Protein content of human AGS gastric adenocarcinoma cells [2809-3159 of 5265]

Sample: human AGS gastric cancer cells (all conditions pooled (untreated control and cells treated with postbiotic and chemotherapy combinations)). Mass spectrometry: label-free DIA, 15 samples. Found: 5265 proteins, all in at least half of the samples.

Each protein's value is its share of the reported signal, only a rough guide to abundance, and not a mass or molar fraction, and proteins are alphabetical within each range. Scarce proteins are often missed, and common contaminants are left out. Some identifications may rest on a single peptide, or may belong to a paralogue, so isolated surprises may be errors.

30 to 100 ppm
* AAAS Aladin
* ACOT8 Acyl-coenzyme A thioesterase 8
* ACSS2 Acetyl-coenzyme A synthetase, cytoplasmic
* ACTN2 Alpha-actinin-2
* ADD3 Gamma-adducin
* AGPAT5 1-acyl-sn-glycerol-3-phosphate acyltransferase epsilon
* AGRN Agrin
* AKT1S1 Proline-rich AKT1 substrate 1
* ANKRD17 Ankyrin repeat domain-containing protein 17
* AP1S1 AP-1 complex subunit sigma-1A
* APH1A Gamma-secretase subunit APH-1A
* ARFIP2 Arfaptin-2
* ARHGEF16 Rho guanine nucleotide exchange factor 16
* ATG7 Ubiquitin-like modifier-activating enzyme ATG7
* ATP6V0A1 V-type proton ATPase 116 kDa subunit a 1
* AUP1 Lipid droplet-regulating VLDL assembly factor AUP1
* BCAR1 Breast cancer anti-estrogen resistance protein 1
* BCKDHA 2-oxoisovalerate dehydrogenase subunit alpha, mitochondrial
* BCL10 B-cell lymphoma/leukemia 10
* BLMH Bleomycin hydrolase
* BRD3 Bromodomain-containing protein 3
* C4A/C4B Complement C4-A
* CA2 Carbonic anhydrase 2
* CBL E3 ubiquitin-protein ligase CBL
* CDK5RAP3 CDK5 regulatory subunit-associated protein 3
* CHCHD4 Mitochondrial intermembrane space import and assembly protein 40
* CHD8 Chromodomain-helicase-DNA-binding protein 8
* CLCC1 Chloride channel CLIC-like protein 1
* CLCN5 H(+)/Cl(-) exchange transporter 5
* CNOT9 CCR4-NOT transcription complex subunit 9
* COX7A2L Cytochrome c oxidase subunit 7A2-like, mitochondrial
* CPSF2 Cleavage and polyadenylation specificity factor subunit 2
* CRYZL1 Quinone oxidoreductase-like protein 1
* CSTF2T Cleavage stimulation factor subunit 2 tau variant
* CTPS2 CTP synthase 2
* CTSC Dipeptidyl peptidase 1
* CTSH Pro-cathepsin H
* CUL5 Cullin-5
* CYTH2 Cytohesin-2
* DCPS m7GpppX diphosphatase
* DHRS2 Dehydrogenase/reductase SDR family member 2, mitochondrial
* DHX29 ATP-dependent RNA helicase DHX29
* DSG2 Desmoglein-2
* ERLIN1 Erlin-1
* EXOC3 Exocyst complex component 3
* FAM120A Constitutive coactivator of PPAR-gamma-like protein 1
* FHL3 Four and a half LIM domains protein 3
* FLYWCH2 FLYWCH family member 2
* FOXK1 Forkhead box protein K1
* FSCN1 Fascin
* GALNT3 Polypeptide N-acetylgalactosaminyltransferase 3
* GBE1 1,4-alpha-glucan-branching enzyme
* GET4 Golgi to ER traffic protein 4 homolog
* GID8 Glucose-induced degradation protein 8 homolog
* GNL2 Nucleolar GTP-binding protein 2
* GPD1L Glycerol-3-phosphate dehydrogenase 1-like protein
* GTPBP6 Putative GTP-binding protein 6
* HSPA13 Heat shock 70 kDa protein 13
* HTATIP2 Protein HTATIP2
* HTRA2 Serine protease HTRA2, mitochondrial
* ICAM1 Intercellular adhesion molecule 1
* IMP3 U3 small nucleolar ribonucleoprotein protein IMP3
* ISCA2 Iron-sulfur cluster assembly 2 homolog, mitochondrial
* JMJD6 Bifunctional arginine demethylase and lysyl-hydroxylase JMJD6
* JTB Protein JTB
* KDSR 3-ketodihydrosphingosine reductase
* KIAA2013 Uncharacterized protein KIAA2013
* KIFBP KIF-binding protein
* L1RE1 LINE-1 retrotransposable element ORF1 protein
* L2HGDH L-2-hydroxyglutarate dehydrogenase, mitochondrial
* LACTB Serine beta-lactamase-like protein LACTB, mitochondrial
* LAMA3 Laminin subunit alpha-3
* LAMB1 Laminin subunit beta-1
* LMAN2L VIP36-like protein
* LPCAT1 Lysophosphatidylcholine acyltransferase 1
* LPCAT4 Lysophospholipid acyltransferase LPCAT4
* LPGAT1 Acyl-CoA:lysophosphatidylglycerol acyltransferase 1
* LRRC57 Leucine-rich repeat-containing protein 57
* LRWD1 Leucine-rich repeat and WD repeat-containing protein 1
* LSM14A Protein LSM14 homolog A
* MALT1 Mucosa-associated lymphoid tissue lymphoma translocation protein 1
* MED24 Mediator of RNA polymerase II transcription subunit 24
* MED8 Mediator of RNA polymerase II transcription subunit 8
* MIGA2 Mitoguardin 2
* MRPL35 Large ribosomal subunit protein bL35m
* MRPL40 Large ribosomal subunit protein mL40
* MRPL54 Large ribosomal subunit protein mL54
* MRPS18A Large ribosomal subunit protein mL66
* NDUFB2 NADH dehydrogenase [ubiquinone] 1 beta subcomplex subunit 2, mitochondrial
* NDUFS8 NADH dehydrogenase [ubiquinone] iron-sulfur protein 8, mitochondrial
* NEK7 Serine/threonine-protein kinase Nek7
* NELFE Negative elongation factor E
* NES Nestin
* NFU1 NFU1 iron-sulfur cluster scaffold homolog, mitochondrial
* NFYB Nuclear transcription factor Y subunit beta
* NOB1 RNA-binding protein NOB1
* NOP14 Nucleolar protein 14
* NUDT16L1 Tudor-interacting repair regulator protein
* OSBPL10 Oxysterol-binding protein-related protein 10
* PCBP3 Poly(rC)-binding protein 3
* PDLIM2 PDZ and LIM domain protein 2
* PDS5B Sister chromatid cohesion protein PDS5 homolog B
* PEDS1 Plasmanylethanolamine desaturase 1
* PERM1 PGC-1 and ERR-induced regulator in muscle protein 1
* PFDN4 Prefoldin subunit 4
* PI4KA Phosphatidylinositol 4-kinase alpha
* PML Protein PML
* POF1B Protein POF1B
* POLA1 DNA polymerase alpha catalytic subunit
* PPM1A Protein phosphatase 1A
* PRAF2 PRA1 family protein 2
* PREB Guanine nucleotide-exchange factor SEC12
* PRKAA1 5'-AMP-activated protein kinase catalytic subunit alpha-1
* PRKCI Protein kinase C iota type
* PRKRA Interferon-inducible double-stranded RNA-dependent protein kinase activator A
* RAB5B Ras-related protein Rab-5B
* RANBP6 Ran-binding protein 6
* RB1 Retinoblastoma-associated protein
* RBM15 RNA-binding protein 15
* RCOR1 REST corepressor 1
* RMDN1 Regulator of microtubule dynamics protein 1
* RNASEH2B Ribonuclease H2 subunit B
* ROCK1 Rho-associated protein kinase 1
* ROCK2 Rho-associated protein kinase 2
* RTF2 Replication termination factor 2
* SBNO1 Protein strawberry notch homolog 1
* SCO2 Protein SCO2 homolog, mitochondrial
* SCPEP1 Retinoid-inducible serine carboxypeptidase
* SDCBP2 Syntenin-2
* SEC24B Protein transport protein Sec24B
* SMPD4 Sphingomyelin phosphodiesterase 4
* SPATA31H1 Spermatogenesis-associated protein 31H1
* STRN Striatin
* SURF1 Surfeit locus protein 1
* TACC1 Transforming acidic coiled-coil-containing protein 1
* TBC1D4 TBC1 domain family member 4
* THOC1 THO complex subunit 1
* THOC2 THO complex subunit 2
* TM7SF2 Delta(14)-sterol reductase TM7SF2
* TMEM160 Transmembrane protein 160
* TMEM214 Transmembrane protein 214
* TMEM263 Transmembrane protein 263
* TMEM87A Transmembrane protein 87A
* TMUB1 Transmembrane and ubiquitin-like domain-containing protein 1
* TNFAIP8L1 Tumor necrosis factor alpha-induced protein 8-like protein 1
* TPD52 Tumor protein D52
* TPPP Tubulin polymerization-promoting protein
* TRIM7 E3 ubiquitin-protein ligase TRIM7
* TRMT1L tRNA (guanine(27)-N(2))-dimethyltransferase
* TUSC2 Tumor suppressor candidate 2
* TXLNG Gamma-taxilin
* UBA5 Ubiquitin-like modifier-activating enzyme 5
* UBE2L6 Ubiquitin/ISG15-conjugating enzyme E2 L6
* URB2 Unhealthy ribosome biogenesis protein 2 homolog
* UTP3 Something about silencing protein 10
* VTI1A Vesicle transport through interaction with t-SNAREs homolog 1A
* WASF2 Actin-binding protein WASF2
* YARS2 Tyrosine--tRNA ligase, mitochondrial

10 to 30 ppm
* ABAT 4-aminobutyrate aminotransferase, mitochondrial
* ABCC1 Multidrug resistance-associated protein 1
* ACSBG1 Long-chain-fatty-acid--CoA ligase ACSBG1
* ADAM10 Disintegrin and metalloproteinase domain-containing protein 10
* ADD1 Alpha-adducin
* AKT2 RAC-beta serine/threonine-protein kinase
* APP Amyloid-beta precursor protein
* ARMC10 Armadillo repeat-containing protein 10
* ARSA Arylsulfatase A
* ASH2L Set1/Ash2 histone methyltransferase complex subunit ASH2
* ASTN1 Astrotactin-1
* ATG16L1 Autophagy-related protein 16-1
* BABAM2 BRISC and BRCA1-A complex member 2
* BCL2L12 Bcl-2-like protein 12
* BET1 BET1 homolog
* BRD4 Bromodomain-containing protein 4
* C11orf98 Uncharacterized protein C11orf98
* C9orf78 Splicing factor C9orf78
* CC2D1A Coiled-coil and C2 domain-containing protein 1A
* CCNB1 G2/mitotic-specific cyclin-B1
* CCND1 G1/S-specific cyclin-D1
* CD40 Tumor necrosis factor receptor superfamily member 5
* CELF2 CUGBP Elav-like family member 2
* CENPV Centromere protein V
* CETN2 Centrin-2
* CHCHD1 Small ribosomal subunit protein mS37
* CHI3L1 Chitinase-3-like protein 1
* CHMP5 Charged multivesicular body protein 5
* CLPTM1L Lipid scramblase CLPTM1L
* CNBP CCHC-type zinc finger nucleic acid binding protein
* COIL Coilin
* COX14 Cytochrome c oxidase assembly protein COX14
* CPA4 Carboxypeptidase A4
* CYBA Cytochrome b-245 light chain
* CYBC1 Cytochrome b-245 chaperone 1
* DCTN3 Dynactin subunit 3
* DDI2 Protein DDI1 homolog 2
* DDX50 ATP-dependent RNA helicase DDX50
* DECR2 Peroxisomal 2,4-dienoyl-CoA reductase [(3E)-enoyl-CoA-producing]
* DNAH7 Dynein axonemal heavy chain 7
* DNAJB2 DnaJ homolog subfamily B member 2
* DOCK10 Dedicator of cytokinesis protein 10
* DOCK5 Dedicator of cytokinesis protein 5
* EHD2 EH domain-containing protein 2
* EMP3 Epithelial membrane protein 3
* EPS15L1 Epidermal growth factor receptor substrate 15-like 1
* EPS8L3 Epidermal growth factor receptor kinase substrate 8-like protein 3
* EXD2 Exonuclease 3'-5' domain-containing protein 2
* EXOC2 Exocyst complex component 2
* EXOC5 Exocyst complex component 5
* FBXO30 F-box only protein 30
* GAK Cyclin-G-associated kinase
* GAMT Guanidinoacetate N-methyltransferase
* GATAD2A Transcriptional repressor p66-alpha
* GGPS1 Geranylgeranyl pyrophosphate synthase
* GNA13 Guanine nucleotide-binding protein subunit alpha-13
* GOLGA4 Golgin subfamily A member 4
* GOLGA5 Golgin subfamily A member 5
* GPAA1 GPI-anchor transamidase component GPAA1
* GRIA2 Glutamate receptor 2
* HACD2 Very-long-chain (3R)-3-hydroxyacyl-CoA dehydratase 2
* HELZ2 3'-5' exoribonuclease HELZ2
* HLA-H Putative HLA class I histocompatibility antigen, alpha chain H
* HSBP1 Heat shock factor-binding protein 1
* HSDL1 Inactive hydroxysteroid dehydrogenase-like protein 1
* INTS6 Integrator complex subunit 6
* KDELR1 ER lumen protein-retaining receptor 1
* KIF4A Chromosome-associated kinesin KIF4A
* KLF5 Krueppel-like factor 5
* LARP4B La-related protein 4B
* LDAH Lipid droplet-associated hydrolase
* LLPH Protein LLP homolog
* LSG1 Large subunit GTPase 1 homolog
* LYAR Cell growth-regulating nucleolar protein
* MAN2B1 Lysosomal alpha-mannosidase
* MAP7 Ensconsin
* MAP7D1 MAP7 domain-containing protein 1
* MBD3 Methyl-CpG-binding domain protein 3
* MCAT Malonyl-CoA-acyl carrier protein transacylase, mitochondrial
* MED20 Mediator of RNA polymerase II transcription subunit 20
* MFSD10 Major facilitator superfamily domain-containing protein 10
* MICAL2 [F-actin]-monooxygenase MICAL2
* MMP14 Matrix metalloproteinase-14
* MMTAG2 Multiple myeloma tumor-associated protein 2
* MMUT Methylmalonyl-CoA mutase, mitochondrial
* MOCS2 Molybdopterin synthase sulfur carrier subunit
* MRPL28 Large ribosomal subunit protein bL28m
* MRPL33 Large ribosomal subunit protein bL33m
* MRPL42 Large ribosomal subunit protein mL42
* MRPS11 Small ribosomal subunit protein uS11m
* MRPS12 Small ribosomal subunit protein uS12m
* MTG1 Mitochondrial ribosome-associated GTPase 1
* MTRES1 Mitochondrial transcription rescue factor 1
* MVB12A Multivesicular body subunit 12A
* NAT1 Arylamine N-acetyltransferase 1
* NDUFS5 NADH dehydrogenase [ubiquinone] iron-sulfur protein 5
* NECAP1 Adaptin ear-binding coat-associated protein 1
* NECTIN2 Nectin-2
* NELFCD Negative elongation factor C/D
* NFYC Nuclear transcription factor Y subunit gamma
* NGLY1 Peptide-N(4)-(N-acetyl-beta-glucosaminyl)asparagine amidase
* NHLRC2 NHL repeat-containing protein 2
* NIP7 60S ribosome subunit biogenesis protein NIP7 homolog
* NRBP1 Nuclear receptor-binding protein
* NTMT1 N-terminal Xaa-Pro-Lys N-methyltransferase 1
* NUP35 Nucleoporin NUP35
* OSBPL8 Oxysterol-binding protein-related protein 8
* PARP4 Protein mono-ADP-ribosyltransferase PARP4
* PARVA Alpha-parvin
* PCBD2 Pterin-4-alpha-carbinolamine dehydratase 2
* PDLIM4 PDZ and LIM domain protein 4
* PEF1 Peflin
* PEX11B Peroxisomal membrane protein 11B
* PIGS GPI-anchor transamidase component PIGS
* PIP4P1 Type 1 phosphatidylinositol 4,5-bisphosphate 4-phosphatase
* PLXNB2 Plexin-B2
* PNO1 RNA-binding protein PNO1
* PNPO Pyridoxine-5'-phosphate oxidase
* POLE3 DNA polymerase epsilon subunit 3
* PPIL3 Peptidyl-prolyl cis-trans isomerase-like 3
* PPP1R10 Serine/threonine-protein phosphatase 1 regulatory subunit 10
* PPP2R5C Serine/threonine-protein phosphatase 2A 56 kDa regulatory subunit gamma isoform
* PRCP Lysosomal Pro-X carboxypeptidase
* PRKCD Protein kinase C delta type
* PRPF38A Pre-mRNA-splicing factor 38A
* PRPF38B Pre-mRNA-splicing factor 38B
* PTS 6-pyruvoyl tetrahydrobiopterin synthase
* QNG1 Queuosine 5'-phosphate N-glycosylase/hydrolase
* RABAC1 Prenylated Rab acceptor protein 1
* RABGAP1 Rab GTPase-activating protein 1
* RABL6 Rab-like protein 6
* RALGAPA2 Ral GTPase-activating protein subunit alpha-2
* RBBP9 Serine hydrolase RBBP9
* RBM22 Pre-mRNA-splicing factor RBM22
* RBMS2 RNA-binding motif, single-stranded-interacting protein 2
* RHOT1 Mitochondrial Rho GTPase 1
* RHPN2 Rhophilin-2
* RMDN3 Regulator of microtubule dynamics protein 3
* RNF113A E3 ubiquitin-protein ligase RNF113A
* RNF7 RING-box protein 2
* RSL24D1 Probable ribosome biogenesis protein RLP24
* SAP30 Histone deacetylase complex subunit SAP30
* SCRIB Protein scribble homolog
* SCYL2 SCY1-like protein 2
* SELENOI Ethanolaminephosphotransferase 1
* SEPHS2 Selenide, water dikinase 2
* SH2D4A SH2 domain-containing protein 4A
* SHC1 SHC-transforming protein 1
* SLBP Histone RNA hairpin-binding protein
* SLC4A1AP Kanadaptin
* SLC67A1 Solute carrier family 67 member A1
* SMARCA1 SWI/SNF-related matrix-associated actin-dependent regulator of chromatin subfamily A member 1
* SNF8 Vacuolar-sorting protein SNF8
* SQLE Squalene monooxygenase
* STIM1 Stromal interaction molecule 1
* SUN2 SUN domain-containing protein 2
* SYMPK Symplekin
* TACO1 Translational activator of cytochrome c oxidase 1
* TAMM41 Phosphatidate cytidylyltransferase, mitochondrial
* TAP2 Antigen peptide transporter 2
* TARS2 Threonine--tRNA ligase, mitochondrial
* TBCC Tubulin-specific chaperone C
* TBCE Tubulin-specific chaperone E
* TEX9 Testis-expressed protein 9
* THG1L Probable tRNA(His) guanylyltransferase
* TMEM192 Transmembrane protein 192
* TMEM41A Transmembrane protein 41A
* TNPO3 Transportin-3
* TNS4 Tensin-4
* TPRG1L Tumor protein p63-regulated gene 1-like protein
* TRAPPC5 Trafficking protein particle complex subunit 5
* TRIM11 E3 ubiquitin-protein ligase TRIM11
* TRIM56 E3 ubiquitin-protein ligase TRIM56
* TSNAX Translin-associated protein X
* TSPAN13 Tetraspanin-13
* TTC5 Tetratricopeptide repeat protein 5
* UAP1L1 UDP-N-acetylhexosamine pyrophosphorylase-like protein 1
* UBE2D1 Ubiquitin-conjugating enzyme E2 D1
* UBE2V2 Ubiquitin-conjugating enzyme E2 variant 2
* UQCC1 Ubiquinol-cytochrome c reductase complex assembly factor 1
* UQCR10 Cytochrome b-c1 complex subunit 9
* UTS2 Urotensin-2
* VPS11 Vacuolar protein sorting-associated protein 11 homolog
* VPS16 Vacuolar protein sorting-associated protein 16 homolog
* VPS18 Vacuolar protein sorting-associated protein 18 homolog
* VPS33B Vacuolar protein sorting-associated protein 33B
* WDR41 WD repeat-containing protein 41
* WDR82 WD repeat-containing protein 82
* WIPI2 WD repeat domain phosphoinositide-interacting protein 2
* YTHDC1 YTH domain-containing protein 1
* ZC3H14 Zinc finger CCCH domain-containing protein 14
* ZPR1 Zinc finger protein ZPR1
* ZW10 Centromere/kinetochore protein zw10 homolog